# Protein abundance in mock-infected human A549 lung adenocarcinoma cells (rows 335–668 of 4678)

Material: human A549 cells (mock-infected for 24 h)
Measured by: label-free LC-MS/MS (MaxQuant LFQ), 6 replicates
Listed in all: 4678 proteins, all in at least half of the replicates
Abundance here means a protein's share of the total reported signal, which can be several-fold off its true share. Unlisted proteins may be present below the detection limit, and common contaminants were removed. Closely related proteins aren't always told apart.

gene	description	share (%)
STAT1	Signal transducer and activator of transcription 1-alpha/beta	0.063
NUMA1	Nuclear mitotic apparatus protein 1	0.063
BLVRB	Flavin reductase (NADPH)	0.062
OLA1	Obg-like ATPase 1	0.062
DSTN	Destrin	0.062
ARHGDIA	Rho GDP-dissociation inhibitor 1	0.062
SUPT16H	FACT complex subunit SPT16	0.062
PSMC2	26S proteasome regulatory subunit 7	0.062
MVP	Major vault protein	0.062
MYBBP1A	Myb-binding protein 1A	0.062
KTN1	Kinectin	0.062
COX4I1	Cytochrome c oxidase subunit 4 isoform 1, mitochondrial	0.062
ASPH	Aspartyl/asparaginyl beta-hydroxylase	0.061
GLRX3	Glutaredoxin-3	0.061
NPC1	NPC intracellular cholesterol transporter 1	0.061
S100A10	Protein S100-A10	0.061
CLIC1	Chloride intracellular channel protein 1	0.061
GOT2	Aspartate aminotransferase, mitochondrial	0.061
HNRNPDL	Heterogeneous nuclear ribonucleoprotein D-like	0.061
SHMT2	Serine hydroxymethyltransferase, mitochondrial	0.061
EIF4G2	Eukaryotic translation initiation factor 4 gamma 2	0.06
PSMD1	26S proteasome non-ATPase regulatory subunit 1	0.06
H3-7	Histone H3-7	0.06
PDXK	Pyridoxal kinase	0.06
GSTO1	Glutathione S-transferase omega-1	0.06
NSFL1C	NSFL1 cofactor p47	0.059
RPL18A	Large ribosomal subunit protein eL20	0.059
CS	Citrate synthase, mitochondrial	0.059
IPO7	Importin-7	0.059
TOM1L1	TOM1-like protein 1	0.059
IGF2BP1	Insulin-like growth factor 2 mRNA-binding protein 1	0.058
TJP1	Tight junction protein 1	0.058
C1QBP	Complement component 1 Q subcomponent-binding protein, mitochondrial	0.058
GLUD1	Glutamate dehydrogenase 1, mitochondrial	0.058
PSME2	Proteasome activator complex subunit 2	0.058
DDX1	ATP-dependent RNA helicase DDX1	0.057
CKAP4	Cytoskeleton-associated protein 4	0.057
PSMD12	26S proteasome non-ATPase regulatory subunit 12	0.057
AIFM1	Apoptosis-inducing factor 1, mitochondrial	0.057
PARK7	Parkinson disease protein 7	0.057
EEF1B2	Elongation factor 1-beta	0.057
NOLC1	Nucleolar and coiled-body phosphoprotein 1	0.057
GARS1	Glycine--tRNA ligase	0.057
H2AZ1/H2AZ2	Histone H2A.Z	0.057
UBA2	SUMO-activating enzyme subunit 2	0.056
GSPT1	Eukaryotic peptide chain release factor GTP-binding subunit ERF3A	0.056
ECH1	Delta(3,5)-Delta(2,4)-dienoyl-CoA isomerase, mitochondrial	0.056
PSMA6	Proteasome subunit alpha type-6	0.056
FARSB	Phenylalanine--tRNA ligase beta subunit	0.056
CORO1C	Coronin-1C	0.056
NAP1L4	Nucleosome assembly protein 1-like 4	0.056
YBX1	Y-box-binding protein 1	0.056
DDX39B	Spliceosome RNA helicase DDX39B	0.056
PSMA3	Proteasome subunit alpha type-3	0.056
SMC4	Structural maintenance of chromosomes protein 4	0.056
SF3B2	Splicing factor 3B subunit 2	0.055
CRYZ	Quinone oxidoreductase	0.055
VPS35	Vacuolar protein sorting-associated protein 35	0.055
HNRNPAB	Heterogeneous nuclear ribonucleoprotein A/B	0.055
RBM14	RNA-binding protein 14	0.055
MAPRE1	Microtubule-associated protein RP/EB family member 1	0.055
HUWE1	E3 ubiquitin-protein ligase HUWE1	0.054
NOP56	Nucleolar protein 56	0.054
HNRNPUL1	Heterogeneous nuclear ribonucleoprotein U-like protein 1	0.054
ERH	Enhancer of rudimentary homolog	0.054
QARS1	Glutamine--tRNA ligase	0.054
USP5	Ubiquitin carboxyl-terminal hydrolase 5	0.054
AKR1A1	Aldo-keto reductase family 1 member A1	0.053
COTL1	Coactosin-like protein	0.053
CALU	Calumenin	0.053
EPHX1	Epoxide hydrolase 1	0.053
CSDE1	Cold shock domain-containing protein E1	0.053
FKBP3	Peptidyl-prolyl cis-trans isomerase FKBP3	0.053
RUVBL1	RuvB-like 1	0.053
POR	NADPH--cytochrome P450 reductase	0.053
MACROH2A1	Core histone macro-H2A.1	0.052
MCM3	DNA replication licensing factor MCM3	0.052
RPL23	Large ribosomal subunit protein uL14	0.052
SET	Protein SET	0.052
RBBP7	Histone-binding protein RBBP7	0.052
COPB1	Coatomer subunit beta	0.051
BANF1	Barrier-to-autointegration factor	0.051
RANBP2	E3 SUMO-protein ligase RanBP2	0.051
NOP2	28S rRNA (cytosine(4447)-C(5))-methyltransferase	0.051
HDGF	Hepatoma-derived growth factor	0.051
PRPS1	Ribose-phosphate pyrophosphokinase 1	0.05
SAE1	SUMO-activating enzyme subunit 1	0.05
COPG1	Coatomer subunit gamma-1	0.05
TAF15	TATA-binding protein-associated factor 2N	0.05
CD44	CD44 antigen	0.05
MDH1	Malate dehydrogenase, cytoplasmic	0.049
ETF1	Eukaryotic peptide chain release factor subunit 1	0.049
PFAS	Phosphoribosylformylglycinamidine synthase	0.049
H2BC21	Histone H2B type 2-E	0.049
SRSF2	Serine/arginine-rich splicing factor 2	0.049
RPS5	Small ribosomal subunit protein uS7	0.049
SERPINB1	Leukocyte elastase inhibitor	0.049
SLC25A3	Solute carrier family 25 member 3	0.049
RPLP2	Large ribosomal subunit protein P2	0.049
PSME3	Proteasome activator complex subunit 3	0.048
PYGL	Glycogen phosphorylase, liver form	0.048
DBI	Acyl-CoA-binding protein	0.048
RAB10	Ras-related protein Rab-10	0.048
PSMA5	Proteasome subunit alpha type-5	0.048
PSMD13	26S proteasome non-ATPase regulatory subunit 13	0.048
BCAP31	B-cell receptor-associated protein 31	0.048
PRKCSH	Glucosidase 2 subunit beta	0.048
PSMA4	Proteasome subunit alpha type-4	0.048
ARPC2	Actin-related protein 2/3 complex subunit 2	0.047
PDCD5	Programmed cell death protein 5	0.047
ANXA11	Annexin A11	0.047
MISP	Mitotic interactor and substrate of PLK1	0.047
NAA15	N-alpha-acetyltransferase 15, NatA auxiliary subunit	0.046
COPB2	Coatomer subunit beta'	0.046
PSMD6	26S proteasome non-ATPase regulatory subunit 6	0.046
EIF3E	Eukaryotic translation initiation factor 3 subunit E	0.046
SRSF6	Serine/arginine-rich splicing factor 6	0.046
RPS12	Small ribosomal subunit protein eS12	0.046
ELAVL1	ELAV-like protein 1	0.046
UQCRC2	Cytochrome b-c1 complex subunit 2, mitochondrial	0.046
GFPT1	Glutamine--fructose-6-phosphate aminotransferase [isomerizing] 1	0.046
RPL35	Large ribosomal subunit protein uL29	0.046
DDX46	Probable ATP-dependent RNA helicase DDX46	0.046
LRRC59	Leucine-rich repeat-containing protein 59	0.045
CAVIN1	Caveolae-associated protein 1	0.045
SEPTIN2	Septin-2	0.045
AHSA1	Activator of 90 kDa heat shock protein ATPase homolog 1	0.045
STRAP	Serine-threonine kinase receptor-associated protein	0.045
EIF3M	Eukaryotic translation initiation factor 3 subunit M	0.045
EHD1	EH domain-containing protein 1	0.045
ATP1A1	Sodium/potassium-transporting ATPase subunit alpha-1	0.045
HNRNPR	Heterogeneous nuclear ribonucleoprotein R	0.044
PCBD1	Pterin-4-alpha-carbinolamine dehydratase	0.044
OTUB1	Ubiquitin thioesterase OTUB1	0.044
ARCN1	Coatomer subunit delta	0.044
ILF2	Interleukin enhancer-binding factor 2	0.044
SSRP1	FACT complex subunit SSRP1	0.044
DDX6	Probable ATP-dependent RNA helicase DDX6	0.044
APRT	Adenine phosphoribosyltransferase	0.044
ARPC4	Actin-related protein 2/3 complex subunit 4	0.044
CAPRIN1	Caprin-1	0.044
XRN2	5'-3' exoribonuclease 2	0.044
PSMC1	26S proteasome regulatory subunit 4	0.044
TBCA	Tubulin-specific chaperone A	0.044
PSAT1	Phosphoserine aminotransferase	0.043
JPT1	Jupiter microtubule associated homolog 1	0.043
PSMC3	26S proteasome regulatory subunit 6A	0.043
ALDH2	Aldehyde dehydrogenase, mitochondrial	0.043
NACA	Nascent polypeptide-associated complex subunit alpha	0.043
PSMB1	Proteasome subunit beta type-1	0.043
CNDP2	Cytosolic non-specific dipeptidase	0.043
CSTB	Cystatin-B	0.042
SF3A1	Splicing factor 3A subunit 1	0.042
ALDH18A1	Delta-1-pyrroline-5-carboxylate synthase	0.042
ANXA3	Annexin A3	0.042
EIF3H	Eukaryotic translation initiation factor 3 subunit H	0.042
ACTR1A	Alpha-centractin	0.042
RPS24	Small ribosomal subunit protein eS24	0.042
KHSRP	Far upstream element-binding protein 2	0.042
LGALS1	Galectin-1	0.042
EIF3F	Eukaryotic translation initiation factor 3 subunit F	0.042
HSPA2	Heat shock-related 70 kDa protein 2	0.042
RTCB	RNA-splicing ligase RtcB homolog	0.042
CDK1	Cyclin-dependent kinase 1	0.042
BCLAF1	Bcl-2-associated transcription factor 1	0.042
PUF60	Poly(U)-binding-splicing factor PUF60	0.042
THRAP3	Thyroid hormone receptor-associated protein 3	0.041
NARS1	Asparagine--tRNA ligase, cytoplasmic	0.041
PRDX4	Peroxiredoxin-4	0.041
ABCE1	ATP-binding cassette sub-family E member 1	0.041
NOP58	Nucleolar protein 58	0.041
SMC1A	Structural maintenance of chromosomes protein 1A	0.041
PDLIM5	PDZ and LIM domain protein 5	0.041
CKAP5	Cytoskeleton-associated protein 5	0.041
PDCD11	Protein RRP5 homolog	0.041
TMED10	Transmembrane emp24 domain-containing protein 10	0.041
RPL36	Large ribosomal subunit protein eL36	0.041
HINT1	Adenosine 5'-monophosphoramidase HINT1	0.041
RDX	Radixin	0.041
RPL9	Large ribosomal subunit protein uL6	0.041
COX5A	Cytochrome c oxidase subunit 5A, mitochondrial	0.041
PAFAH1B1	Platelet-activating factor acetylhydrolase IB subunit beta	0.041
TNPO1	Transportin-1	0.041
EIF5B	Eukaryotic translation initiation factor 5B	0.041
SRC	Proto-oncogene tyrosine-protein kinase Src	0.041
PLIN3	Perilipin-3	0.04
S100A11	Protein S100-A11	0.04
HNRNPF	Heterogeneous nuclear ribonucleoprotein F	0.04
RPL12	Large ribosomal subunit protein uL11	0.04
PRDX5	Peroxiredoxin-5, mitochondrial	0.04
TBCB	Tubulin-folding cofactor B	0.04
TPM2	Tropomyosin beta chain	0.04
FABP5	Fatty acid-binding protein 5	0.04
ACAT1	Acetyl-CoA acetyltransferase, mitochondrial	0.04
HSD17B10	3-hydroxyacyl-CoA dehydrogenase type-2	0.04
TOP1	DNA topoisomerase 1	0.04
TMPO	Lamina-associated polypeptide 2, isoform alpha	0.039
GMPS	GMP synthase [glutamine-hydrolyzing]	0.039
UGP2	UTP--glucose-1-phosphate uridylyltransferase	0.039
USP14	Ubiquitin carboxyl-terminal hydrolase 14	0.039
SMC2	Structural maintenance of chromosomes protein 2	0.039
CTNNA1	Catenin alpha-1	0.039
PNP	Purine nucleoside phosphorylase	0.039
TGFBI	Transforming growth factor-beta-induced protein ig-h3	0.039
GTF2I	General transcription factor II-I	0.039
NDUFS1	NADH-ubiquinone oxidoreductase 75 kDa subunit, mitochondrial	0.039
UBR4	E3 ubiquitin-protein ligase UBR4	0.039
SNRPB/SNRPN	Small nuclear ribonucleoprotein-associated proteins B and B'	0.039
SPAG9	C-Jun-amino-terminal kinase-interacting protein 4	0.039
YWHAH	14-3-3 protein eta	0.039
ME1	NADP-dependent malic enzyme	0.039
SLC25A6	ADP/ATP translocase 3	0.039
EIF3D	Eukaryotic translation initiation factor 3 subunit D	0.039
CHD4	Chromodomain-helicase-DNA-binding protein 4	0.039
FARSA	Phenylalanine--tRNA ligase alpha subunit	0.038
HP1BP3	Heterochromatin protein 1-binding protein 3	0.038
TUBB3	Tubulin beta-3 chain	0.038
RPL24	Large ribosomal subunit protein eL24	0.038
PSAP	Prosaposin	0.038
ASNS	Asparagine synthetase [glutamine-hydrolyzing]	0.038
G3BP2	Ras GTPase-activating protein-binding protein 2	0.038
LARS1	Leucine--tRNA ligase, cytoplasmic	0.038
NSF	Vesicle-fusing ATPase	0.038
RBM3	RNA-binding protein 3	0.038
API5	Apoptosis inhibitor 5	0.037
ACTR3	Actin-related protein 3	0.037
HACD3	Very-long-chain (3R)-3-hydroxyacyl-CoA dehydratase 3	0.037
BTF3	Transcription factor BTF3	0.037
FUS	RNA-binding protein FUS	0.037
TP53I3	Quinone oxidoreductase PIG3	0.037
HNRNPH1	Heterogeneous nuclear ribonucleoprotein H	0.037
WARS1	Tryptophan--tRNA ligase, cytoplasmic	0.037
PSMA2	Proteasome subunit alpha type-2	0.037
PSMB6	Proteasome subunit beta type-6	0.037
PSMD8	26S proteasome non-ATPase regulatory subunit 8	0.037
EIF2S2	Eukaryotic translation initiation factor 2 subunit 2	0.037
CALD1	Caldesmon	0.037
SSBP1	Single-stranded DNA-binding protein, mitochondrial	0.036
RPN2	Dolichyl-diphosphooligosaccharide--protein glycosyltransferase subunit 2	0.036
HPRT1	Hypoxanthine-guanine phosphoribosyltransferase	0.036
DTYMK	Thymidylate kinase	0.036
ACADVL	Very long-chain specific acyl-CoA dehydrogenase, mitochondrial	0.036
UQCRC1	Cytochrome b-c1 complex subunit 1, mitochondrial	0.036
EIF4H	Eukaryotic translation initiation factor 4H	0.036
HARS1	Histidine--tRNA ligase, cytoplasmic	0.036
H1-5	Histone H1.5	0.036
UBE2I	SUMO-conjugating enzyme UBC9	0.036
IARS2	Isoleucine--tRNA ligase, mitochondrial	0.036
RPL34	Large ribosomal subunit protein eL34	0.036
HSPA6	Heat shock 70 kDa protein 6	0.036
GTPBP4	GTP-binding protein 4	0.036
RPL38	Large ribosomal subunit protein eL38	0.036
COX5B	Cytochrome c oxidase subunit 5B, mitochondrial	0.036
PGM1	Phosphoglucomutase-1	0.036
ATP5F1C	ATP synthase F(1) complex subunit gamma, mitochondrial	0.035
TWF1	Twinfilin-1	0.035
TOMM70	Mitochondrial import receptor subunit TOM70	0.035
LARP1	La-related protein 1	0.035
NAP1L1	Nucleosome assembly protein 1-like 1	0.035
SLC25A11	Mitochondrial 2-oxoglutarate/malate carrier protein	0.035
ADAR	Double-stranded RNA-specific adenosine deaminase	0.035
TXNDC5	Thioredoxin domain-containing protein 5	0.035
RECQL	ATP-dependent DNA helicase Q1	0.035
MSH2	DNA mismatch repair protein Msh2	0.035
NUCB1	Nucleobindin-1	0.035
PSMC6	26S proteasome regulatory subunit 10B	0.035
HMOX1	Heme oxygenase 1	0.035
RPS21	Small ribosomal subunit protein eS21	0.035
HSD17B4	Peroxisomal multifunctional enzyme type 2	0.035
RRM1	Ribonucleoside-diphosphate reductase large subunit	0.035
SNRPA	U1 small nuclear ribonucleoprotein A	0.035
FEN1	Flap endonuclease 1	0.034
DNM2	Dynamin-2	0.034
NSUN2	RNA cytosine C(5)-methyltransferase NSUN2	0.034
DDX18	ATP-dependent RNA helicase DDX18	0.034
ACSL3	Fatty acid CoA ligase Acsl3	0.034
VARS1	Valine--tRNA ligase	0.034
U2AF2	Splicing factor U2AF 65 kDa subunit	0.034
PRPF19	Pre-mRNA-processing factor 19	0.034
TRIM16	Tripartite motif-containing protein 16	0.034
EIF2A	Eukaryotic translation initiation factor 2A	0.034
EFHD2	EF-hand domain-containing protein D2	0.034
ALDH3A2	Aldehyde dehydrogenase family 3 member A2	0.034
PSMD7	26S proteasome non-ATPase regulatory subunit 7	0.034
ADH5	Alcohol dehydrogenase class-3	0.034
PAFAH1B3	Platelet-activating factor acetylhydrolase IB subunit alpha1	0.034
FAU	Ubiquitin-like FUBI-ribosomal protein eS30 fusion protein	0.034
IDE	Insulin-degrading enzyme	0.033
SLIRP	SRA stem-loop-interacting RNA-binding protein, mitochondrial	0.033
SNRPD2	Small nuclear ribonucleoprotein Sm D2	0.033
SRP68	Signal recognition particle subunit SRP68	0.033
SRRM2	Serine/arginine repetitive matrix protein 2	0.033
APEX1	DNA repair nuclease/redox regulator APEX1	0.033
ANP32A	Acidic leucine-rich nuclear phosphoprotein 32 family member A	0.033
ATP5PO	ATP synthase peripheral stalk subunit OSCP, mitochondrial	0.033
RPS29	Small ribosomal subunit protein uS14	0.033
CAPN2	Calpain-2 catalytic subunit	0.033
MSH6	DNA mismatch repair protein Msh6	0.033
NASP	Nuclear autoantigenic sperm protein	0.033
LACTB2	Endoribonuclease LACTB2	0.033
SNRNP70	U1 small nuclear ribonucleoprotein 70 kDa	0.033
CAPNS1	Calpain small subunit 1	0.033
ATP5PB	ATP synthase peripheral stalk subunit b, mitochondrial	0.033
MARS1	Methionine--tRNA ligase, cytoplasmic	0.033
SRSF3	Serine/arginine-rich splicing factor 3	0.033
UBE2N	Ubiquitin-conjugating enzyme E2 N	0.033
APMAP	Adipocyte plasma membrane-associated protein	0.032
CAPN1	Calpain-1 catalytic subunit	0.032
NLN	Neurolysin, mitochondrial	0.032
UBE2V2	Ubiquitin-conjugating enzyme E2 variant 2	0.032
PSMB4	Proteasome subunit beta type-4	0.032
RPL29	Large ribosomal subunit protein eL29	0.032
AKAP12	A-kinase anchor protein 12	0.032
DDOST	Dolichyl-diphosphooligosaccharide--protein glycosyltransferase 48 kDa subunit	0.032
NNMT	Nicotinamide N-methyltransferase	0.032
UGGT1	UDP-glucose:glycoprotein glucosyltransferase 1	0.032
PLOD2	Procollagen-lysine,2-oxoglutarate 5-dioxygenase 2	0.032
TRA2B	Transformer-2 protein homolog beta	0.032
FDXR	NADPH:adrenodoxin oxidoreductase, mitochondrial	0.032
IPO4	Importin-4	0.032
SLC7A5	Large neutral amino acids transporter small subunit 1	0.032
PPM1G	Protein phosphatase 1G	0.032
PSMB7	Proteasome subunit beta type-7	0.031
RAB6A/RAB6B	Ras-related protein Rab-6A	0.031
ACO2	Aconitate hydratase, mitochondrial	0.031
ABCF2	ATP-binding cassette sub-family F member 2	0.031
CBX3	Chromobox protein homolog 3	0.031
DLD	Dihydrolipoyl dehydrogenase, mitochondrial	0.031
CTNND1	Catenin delta-1	0.031
USP7	Ubiquitin carboxyl-terminal hydrolase 7	0.031
SDHA	Succinate dehydrogenase [ubiquinone] flavoprotein subunit, mitochondrial	0.031
TPD52L2	Tumor protein D54	0.031
FBL	rRNA 2'-O-methyltransferase fibrillarin	0.031
DEK	Protein DEK	0.031